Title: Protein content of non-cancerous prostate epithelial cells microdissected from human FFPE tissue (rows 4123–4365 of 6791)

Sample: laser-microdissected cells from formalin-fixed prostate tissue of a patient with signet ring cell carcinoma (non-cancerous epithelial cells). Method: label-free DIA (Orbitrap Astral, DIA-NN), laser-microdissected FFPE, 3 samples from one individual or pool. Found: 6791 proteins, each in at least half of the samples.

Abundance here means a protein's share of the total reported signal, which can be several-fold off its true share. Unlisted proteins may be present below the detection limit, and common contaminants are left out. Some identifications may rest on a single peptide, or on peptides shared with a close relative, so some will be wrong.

4123. PNPLA8 Calcium-independent phospholipase A2-gamma	22 ppm
4124. UCK2 Uridine-cytidine kinase 2	22 ppm
4125. MAP3K2 Mitogen-activated protein kinase kinase kinase 2	22 ppm
4126. PCDH1 Protocadherin-1	22 ppm
4127. BIN1 Myc box-dependent-interacting protein 1	22 ppm
4128. SYNM Synemin	22 ppm
4129. ATP6V0A2 V-type proton ATPase 116 kDa subunit a 2	22 ppm
4130. YY1 Transcriptional repressor protein YY1	22 ppm
4131. FAM120B Constitutive coactivator of peroxisome proliferator-activated receptor gamma	22 ppm
4132. ACTR10 Actin-related protein 10	22 ppm
4133. PDZD8 PDZ domain-containing protein 8	22 ppm
4134. NRF1 Nuclear respiratory factor 1	22 ppm
4135. CRBN Protein cereblon	22 ppm
4136. HOXB6 Homeobox protein Hox-B6	22 ppm
4137. ORMDL3/ORMDL1 ORM1-like protein 3	22 ppm
4138. WARS2 Tryptophan--tRNA ligase, mitochondrial	22 ppm
4139. LAMTOR2 Ragulator complex protein LAMTOR2	22 ppm
4140. UBE2G2 Ubiquitin-conjugating enzyme E2 G2	22 ppm
4141. PRRC2C Protein PRRC2C	22 ppm
4142. ITPRID2 Protein ITPRID2	22 ppm
4143. ARHGAP17 Rho GTPase-activating protein 17	22 ppm
4144. ISY1 Pre-mRNA-splicing factor ISY1 homolog	22 ppm
4145. SMPD2 Sphingomyelin phosphodiesterase 2	22 ppm
4146. STX16 Syntaxin-16	22 ppm
4147. GTF2A2 Transcription initiation factor IIA subunit 2	22 ppm
4148. VPS72 Vacuolar protein sorting-associated protein 72 homolog	22 ppm
4149. SPIN1 Spindlin-1	22 ppm
4150. SLC35F6 Solute carrier family 35 member F6	22 ppm
4151. ZC3H4 Zinc finger CCCH domain-containing protein 4	22 ppm
4152. ALG9 Alpha-1,2-mannosyltransferase ALG9	22 ppm
4153. SCIN Scinderin	22 ppm
4154. COMMD4 COMM domain-containing protein 4	22 ppm
4155. MRPS9 Small ribosomal subunit protein uS9m	22 ppm
4156. ITIH1 Inter-alpha-trypsin inhibitor heavy chain H1	22 ppm
4157. POFUT2 GDP-fucose protein O-fucosyltransferase 2	22 ppm
4158. YBX3 Y-box-binding protein 3	21 ppm
4159. RFC3 Replication factor C subunit 3	21 ppm
4160. PPP1R13L RelA-associated inhibitor	21 ppm
4161. ETV6 Transcription factor ETV6	21 ppm
4162. MINK1 Misshapen-like kinase 1	21 ppm
4163. SNF8 Vacuolar-sorting protein SNF8	21 ppm
4164. NSMCE4A Non-structural maintenance of chromosomes element 4 homolog A	21 ppm
4165. QRICH1 Transcriptional regulator QRICH1	21 ppm
4166. RINT1 RAD50-interacting protein 1	21 ppm
4167. DDX56 Probable ATP-dependent RNA helicase DDX56	21 ppm
4168. FIBP Acidic fibroblast growth factor intracellular-binding protein	21 ppm
4169. BSCL2 Seipin	21 ppm
4170. SULT2A1 Sulfotransferase 2A1	21 ppm
4171. TRRAP Transformation/transcription domain-associated protein	21 ppm
4172. ACAD10 Acyl-CoA dehydrogenase family member 10	21 ppm
4173. NEMP1 Nuclear envelope integral membrane protein 1	21 ppm
4174. PPIP5K2 Inositol hexakisphosphate and diphosphoinositol-pentakisphosphate kinase 2	21 ppm
4175. SMTN Smoothelin	21 ppm
4176. MPC2 Mitochondrial pyruvate carrier 2	21 ppm
4177. NUDT3 Diphosphoinositol polyphosphate phosphohydrolase 1	21 ppm
4178. PLTP Phospholipid transfer protein	21 ppm
4179. HECTD4 Probable E3 ubiquitin-protein ligase HECTD4	21 ppm
4180. MADD MAP kinase-activating death domain protein	21 ppm
4181. CDC16 Cell division cycle protein 16 homolog	21 ppm
4182. PARN Poly(A)-specific ribonuclease PARN	21 ppm
4183. FOCAD Focadhesin	21 ppm
4184. SH2D4A SH2 domain-containing protein 4A	21 ppm
4185. AMDHD2 N-acetylglucosamine-6-phosphate deacetylase	21 ppm
4186. GABARAPL2 Gamma-aminobutyric acid receptor-associated protein-like 2	21 ppm
4187. DUS3L tRNA-dihydrouridine(47) synthase [NAD(P)(+)]-like	21 ppm
4188. ARFRP1 ADP-ribosylation factor-related protein 1	21 ppm
4189. PUM1 Pumilio homolog 1	21 ppm
4190. TRIM33 E3 ubiquitin-protein ligase TRIM33	21 ppm
4191. OARD1 ADP-ribose glycohydrolase OARD1	21 ppm
4192. RPRD2 Regulation of nuclear pre-mRNA domain-containing protein 2	21 ppm
4193. YAP1 Transcriptional coactivator YAP1	21 ppm
4194. AGPAT5 1-acyl-sn-glycerol-3-phosphate acyltransferase epsilon	21 ppm
4195. BRAT1 Integrator complex assembly factor BRAT1	21 ppm
4196. TCEA3 Transcription elongation factor A protein 3	21 ppm
4197. SMIM20 Small integral membrane protein 20	21 ppm
4198. ARID1B AT-rich interactive domain-containing protein 1B	21 ppm
4199. FHAD1 Isoform of B1AJZ9, Forkhead associated phosphopeptide binding domain 1	21 ppm
4200. USP40 Ubiquitin carboxyl-terminal hydrolase 40	21 ppm
4201. GGT7 Glutathione hydrolase 7	21 ppm
4202. SCAF8 SR-related and CTD-associated factor 8	21 ppm
4203. PPFIA1 Liprin-alpha-1	21 ppm
4204. MPC1 Mitochondrial pyruvate carrier 1	21 ppm
4205. CPVL Probable serine carboxypeptidase CPVL	21 ppm
4206. MRPL34 Large ribosomal subunit protein bL34m	21 ppm
4207. XPO5 Exportin-5	21 ppm
4208. IDI1 Isopentenyl-diphosphate Delta-isomerase 1	21 ppm
4209. SCYL3 Protein-associating with the carboxyl-terminal domain of ezrin	21 ppm
4210. TOP2A DNA topoisomerase 2-alpha	21 ppm
4211. EPB41L2 Band 4.1-like protein 2	21 ppm
4212. OGFOD3 2-oxoglutarate and iron-dependent oxygenase domain-containing protein 3	21 ppm
4213. PUS1 Pseudouridylate synthase 1 homolog	21 ppm
4214. FASTKD5 FAST kinase domain-containing protein 5, mitochondrial	21 ppm
4215. TIMM8B Mitochondrial import inner membrane translocase subunit Tim8 B	21 ppm
4216. ANKRD22 Ankyrin repeat domain-containing protein 22	21 ppm
4217. MTMR6 Phosphatidylinositol-3,5-bisphosphate 3-phosphatase MTMR6	21 ppm
4218. ADAM17 Disintegrin and metalloproteinase domain-containing protein 17	21 ppm
4219. TPSB2/TPSAB1 Tryptase beta-2	21 ppm
4220. PLPP2 Phospholipid phosphatase 2	21 ppm
4221. RARS2 Probable arginine--tRNA ligase, mitochondrial	21 ppm
4222. HOOK2 Protein Hook homolog 2	21 ppm
4223. ANKH Mineralization regulator ANKH	21 ppm
4224. IKBKB Inhibitor of nuclear factor kappa-B kinase subunit beta	21 ppm
4225. RRP1 Ribosomal RNA processing protein 1 homolog A	21 ppm
4226. PUM3 Pumilio homolog 3	21 ppm
4227. MRTFB Myocardin-related transcription factor B	21 ppm
4228. TIMM10 Mitochondrial import inner membrane translocase subunit Tim10	21 ppm
4229. CTPS1 CTP synthase 1	21 ppm
4230. MTHFD2 Bifunctional methylenetetrahydrofolate dehydrogenase/cyclohydrolase, mitochondrial	21 ppm
4231. EPS8L1 Epidermal growth factor receptor kinase substrate 8-like protein 1	21 ppm
4232. FDFT1 Squalene synthase	21 ppm
4233. RPP30 Ribonuclease P protein subunit p30	21 ppm
4234. CDCP1 CUB domain-containing protein 1	21 ppm
4235. ATP6V0D2 V-type proton ATPase subunit d 2	21 ppm
4236. GFAP Isoform of P14136, Glial fibrillary acidic protein	21 ppm
4237. ACAP2 Arf-GAP with coiled-coil, ANK repeat and PH domain-containing protein 2	21 ppm
4238. MIPEP Mitochondrial intermediate peptidase	21 ppm
4239. EFS Embryonal Fyn-associated substrate	21 ppm
4240. MANBA Beta-mannosidase	21 ppm
4241. FTO Alpha-ketoglutarate-dependent dioxygenase FTO	21 ppm
4242. TP53I11 Tumor protein p53-inducible protein 11	21 ppm
4243. GPNMB Transmembrane glycoprotein NMB	21 ppm
4244. IFI35 Interferon-induced 35 kDa protein	21 ppm
4245. LMOD1 Leiomodin-1	21 ppm
4246. AIF1 Allograft inflammatory factor 1	21 ppm
4247. XIAP E3 ubiquitin-protein ligase XIAP	21 ppm
4248. KRTCAP2 Dolichyl-diphosphooligosaccharide--protein glycosyltransferase subunit KCP2	21 ppm
4249. ELAC2 Zinc phosphodiesterase ELAC protein 2	21 ppm
4250. IGLV7-46/IGLV7-43 Immunoglobulin lambda variable 7-46	21 ppm
4251. MFF Mitochondrial fission factor	21 ppm
4252. CHGA Chromogranin-A	21 ppm
4253. TPRKB EKC/KEOPS complex subunit TPRKB	21 ppm
4254. MCM3 DNA replication licensing factor MCM3	21 ppm
4255. SCAF4 SR-related and CTD-associated factor 4	20 ppm
4256. MMAA Methylmalonic aciduria type A protein, mitochondrial	20 ppm
4257. ZC3H7B Zinc finger CCCH domain-containing protein 7B	20 ppm
4258. MIEF1 Mitochondrial ribosome and complex I assembly factor AltMIEF1	20 ppm
4259. MOB2 MOB kinase activator 2	20 ppm
4260. BCL10 B-cell lymphoma/leukemia 10	20 ppm
4261. SLC30A6 Zinc transporter 6	20 ppm
4262. PDE4D 3',5'-cyclic-AMP phosphodiesterase 4D	20 ppm
4263. FCHO2 F-BAR domain only protein 2	20 ppm
4264. AKT1S1 Proline-rich AKT1 substrate 1	20 ppm
4265. COMMD3 COMM domain-containing protein 3	20 ppm
4266. IGF2BP2 Insulin-like growth factor 2 mRNA-binding protein 2	20 ppm
4267. GGACT Gamma-glutamylaminecyclotransferase	20 ppm
4268. CDC34 Ubiquitin-conjugating enzyme E2 R1	20 ppm
4269. MED13L Mediator of RNA polymerase II transcription subunit 13-like	20 ppm
4270. SPINT1 Kunitz-type protease inhibitor 1	20 ppm
4271. APOBEC3C DNA dC->dU-editing enzyme APOBEC-3C	20 ppm
4272. NF2 Merlin	20 ppm
4273. PPP1R8 Nuclear inhibitor of protein phosphatase 1	20 ppm
4274. TMOD2 Tropomodulin-2	20 ppm
4275. CLIC6 Chloride intracellular channel protein 6	20 ppm
4276. EIF2D Eukaryotic translation initiation factor 2D	20 ppm
4277. CHTOP Chromatin target of PRMT1 protein	20 ppm
4278. GMEB1 Glucocorticoid modulatory element-binding protein 1	20 ppm
4279. DDB2 DNA damage-binding protein 2	20 ppm
4280. SH3YL1 SH3 domain-containing YSC84-like protein 1	20 ppm
4281. FHIP2B FHF complex subunit HOOK-interacting protein 2B	20 ppm
4282. FBXO38 F-box only protein 38	20 ppm
4283. CTNNA2 Catenin alpha-2	20 ppm
4284. USP19 Ubiquitin carboxyl-terminal hydrolase 19	20 ppm
4285. EPB41L3 Band 4.1-like protein 3	20 ppm
4286. SERPIND1 Heparin cofactor 2	20 ppm
4287. PATJ InaD-like protein	20 ppm
4288. CCDC43 Coiled-coil domain-containing protein 43	20 ppm
4289. BCCIP BRCA2 and CDKN1A-interacting protein	20 ppm
4290. SERPINB9 Serpin B9	20 ppm
4291. NOL9 Polynucleotide 5'-hydroxyl-kinase NOL9	20 ppm
4292. TRMT6 tRNA (adenine(58)-N(1))-methyltransferase non-catalytic subunit TRM6	20 ppm
4293. C8orf34 Uncharacterized protein C8orf34	20 ppm
4294. TIMM17B Mitochondrial import inner membrane translocase subunit Tim17-B	20 ppm
4295. MRPS21 Small ribosomal subunit protein bS21m	20 ppm
4296. IGHV2-70D Immunoglobulin heavy variable 2-70D	20 ppm
4297. PON3 Serum paraoxonase/lactonase 3	20 ppm
4298. FABP4 Fatty acid-binding protein, adipocyte	20 ppm
4299. PTPRK Receptor-type tyrosine-protein phosphatase kappa	20 ppm
4300. CDC26 Anaphase-promoting complex subunit CDC26	20 ppm
4301. GSKIP GSK3B-interacting protein	20 ppm
4302. USP8 Ubiquitin carboxyl-terminal hydrolase 8	20 ppm
4303. VPS50 Syndetin	20 ppm
4304. HSD17B11 Estradiol 17-beta-dehydrogenase 11	20 ppm
4305. TBC1D5 TBC1 domain family member 5	20 ppm
4306. GLCE D-glucuronyl C5-epimerase	20 ppm
4307. FRMD8 FERM domain-containing protein 8	20 ppm
4308. PHIP PH-interacting protein	20 ppm
4309. NSUN5 28S rRNA (cytosine-C(5))-methyltransferase	20 ppm
4310. EXOSC9 Exosome complex component RRP45	20 ppm
4311. EIF2AK4 eIF-2-alpha kinase GCN2	20 ppm
4312. SENP8 Sentrin-specific protease 8	20 ppm
4313. DHX32 Putative pre-mRNA-splicing factor ATP-dependent RNA helicase DHX32	20 ppm
4314. TTC19 Tetratricopeptide repeat protein 19, mitochondrial	20 ppm
4315. BAG3 BAG family molecular chaperone regulator 3	20 ppm
4316. RNF14 E3 ubiquitin-protein ligase RNF14	20 ppm
4317. MKS1 Tectonic-like complex member MKS1	20 ppm
4318. ATE1 Arginyl-tRNA--protein transferase 1	20 ppm
4319. FLAD1 FAD synthase	20 ppm
4320. PI15 Peptidase inhibitor 15	20 ppm
4321. SYVN1 E3 ubiquitin-protein ligase synoviolin	20 ppm
4322. SLC35A4 SLC35A4 upstream open reading frame protein	20 ppm
4323. ARID4A AT-rich interactive domain-containing protein 4A	20 ppm
4324. DUOXA1 Dual oxidase maturation factor 1	20 ppm
4325. WTAP Pre-mRNA-splicing regulator WTAP	20 ppm
4326. RPL7L1 Ribosomal protein uL30-like	20 ppm
4327. TMA16 Translation machinery-associated protein 16	20 ppm
4328. DOCK9 Dedicator of cytokinesis protein 9	20 ppm
4329. RB1 Retinoblastoma-associated protein	20 ppm
4330. ATL1 Atlastin-1	20 ppm
4331. DNAJC1 DnaJ homolog subfamily C member 1	20 ppm
4332. ATPAF1 ATP synthase mitochondrial F1 complex assembly factor 1	20 ppm
4333. GAS2L1 Isoform of Q99501, Growth arrest specific 2 like 1	20 ppm
4334. LENG9 Leukocyte receptor cluster member 9	20 ppm
4335. NDC1 Nucleoporin NDC1	20 ppm
4336. PBLD Phenazine biosynthesis-like domain-containing protein	20 ppm
4337. PDSS2 All trans-polyprenyl-diphosphate synthase PDSS2	20 ppm
4338. TRAPPC12 Trafficking protein particle complex subunit 12	20 ppm
4339. EP400 E1A-binding protein p400	20 ppm
4340. WDR12 Ribosome biogenesis protein WDR12	20 ppm
4341. AGO3 Protein argonaute-3	20 ppm
4342. CFH Complement factor H	20 ppm
4343. TRAPPC13 Trafficking protein particle complex subunit 13	19 ppm
4344. IGLV3-21 Immunoglobulin lambda variable 3-21	19 ppm
4345. ZNF598 E3 ubiquitin-protein ligase ZNF598	19 ppm
4346. SPRYD3 SPRY domain-containing protein 3	19 ppm
4347. MRPS14 Small ribosomal subunit protein uS14m	19 ppm
4348. INPP5A Inositol polyphosphate-5-phosphatase A	19 ppm
4349. AP3M2 AP-3 complex subunit mu-2	19 ppm
4350. PDP1 [Pyruvate dehydrogenase [acetyl-transferring]]-phosphatase 1, mitochondrial	19 ppm
4351. TWSG1 Twisted gastrulation protein homolog 1	19 ppm
4352. PRR4 Proline-rich protein 4	19 ppm
4353. INTS9 Integrator complex subunit 9	19 ppm
4354. KCTD10 BTB/POZ domain-containing adapter for CUL3-mediated RhoA degradation protein 3	19 ppm
4355. TAPBPL Tapasin-related protein	19 ppm
4356. APP Amyloid-beta precursor protein	19 ppm
4357. KIF4A Chromosome-associated kinesin KIF4A	19 ppm
4358. CHCHD5 Coiled-coil-helix-coiled-coil-helix domain-containing protein 5	19 ppm
4359. SYNPO Synaptopodin	19 ppm
4360. FYTTD1 UAP56-interacting factor	19 ppm
4361. MAP3K7 Mitogen-activated protein kinase kinase kinase 7	19 ppm
4362. MAP1LC3B2/MAP1LC3B/MAP1LC3A Microtubule-associated protein 1 light chain 3 beta 2	19 ppm
4363. TSPYL5 Testis-specific Y-encoded-like protein 5	19 ppm
4364. MRPL50 Large ribosomal subunit protein mL50	19 ppm
4365. NXPE4 NXPE family member 4	19 ppm